## FT-interacting protein 7 (FTIP7), Oryza sativa

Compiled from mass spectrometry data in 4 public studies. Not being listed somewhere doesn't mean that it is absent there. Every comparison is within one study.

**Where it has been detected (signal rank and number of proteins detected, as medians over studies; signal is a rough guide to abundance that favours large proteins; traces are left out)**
- seed: no. 870 of 6000 (1 study)
- shoot: no. 1600 of 4300 (1 study)
- shoot (Oryza sativa with Rhizoctonia solani): no. 1600 of 4300 (1 study)
- leaf: no. 2800 of 7500 (3 studies, 920 to 3500)

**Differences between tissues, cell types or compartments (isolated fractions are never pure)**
- seed vs leaf — Oryza sativa — 5× higher (n=3)